**Schizosaccharomyces pombe ATP-dependent RNA helicase has1 (has1)**

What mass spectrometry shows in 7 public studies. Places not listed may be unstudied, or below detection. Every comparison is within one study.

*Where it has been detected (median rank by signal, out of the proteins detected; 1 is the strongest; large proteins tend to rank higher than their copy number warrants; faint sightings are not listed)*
- cultured cells: #760 of 2400 (4 studies, 460 to 1500)

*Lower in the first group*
- phosphate-free medium for 4 h vs before starvation, in Schizosaccharomyces pombe whole-cell lysates: 1.6-fold
- phosphate-free medium for 8 h vs before starvation, in Schizosaccharomyces pombe whole-cell lysates: 2.2-fold
- phosphate-free medium for 12 h vs before starvation, in Schizosaccharomyces pombe whole-cell lysates: 2.5-fold
- phosphate-free medium for 24 h vs before starvation, in Schizosaccharomyces pombe whole-cell lysates: 3.2-fold
- phosphate starvation for 12 h vs phosphate-replete medium, in culture medium of Schizosaccharomyces pombe cells grown in defined synthetic medium for 12 h: 1.5-fold (n=3)

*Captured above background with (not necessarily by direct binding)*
- Hap2-GFP pull-down vs untagged control, in anti-GFP pull-downs from fission yeast cells: 5.6-fold (n=3)